Title: RHTO_04671, Dipeptidase, Rhodotorula toruloides [M7WV71]

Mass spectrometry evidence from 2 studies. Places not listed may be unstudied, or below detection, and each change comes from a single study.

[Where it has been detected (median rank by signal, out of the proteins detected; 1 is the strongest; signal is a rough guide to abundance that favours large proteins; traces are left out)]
• cultured cells | #1900 of 2800 (1 study)

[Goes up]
• 120 h stationary phase vs 48 h exponential phase, in Rhodotorula toruloides cells grown on xylose in batch bioreactors: 3.5-fold (n=3)
• 168 h late stationary phase vs 48 h exponential phase, in Rhodotorula toruloides cells grown on xylose in batch bioreactors: 3.9-fold (n=3)